Zymomonas mobilis MscS Mechanosensitive ion channel (ZMO1781)

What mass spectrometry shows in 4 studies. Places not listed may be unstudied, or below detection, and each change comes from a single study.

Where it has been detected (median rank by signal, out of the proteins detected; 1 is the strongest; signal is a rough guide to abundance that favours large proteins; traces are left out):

  cultured cells — rank 920 of 1500 (3 studies, 820 to 1100)

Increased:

  aerobic vs anaerobic growth, rich medium, growth phase — Zymomonas mobilis ZM4 cells grown in rich medium with glucose — 2-fold (n=3)
  aerobic vs anaerobic growth, rich medium, stationary phase — Zymomonas mobilis ZM4 cells grown in rich medium with glucose — 2.5-fold (n=3)

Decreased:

  25% hydrolysate vs minimal medium — Zymomonas mobilis ZM4 cultures grown anaerobically — 2.3-fold (n=3)
  50% hydrolysate vs minimal medium — Zymomonas mobilis ZM4 cultures grown anaerobically — 2.5-fold (n=3)
  100% hydrolysate vs minimal medium — Zymomonas mobilis ZM4 cultures grown anaerobically — 3.1-fold (n=3)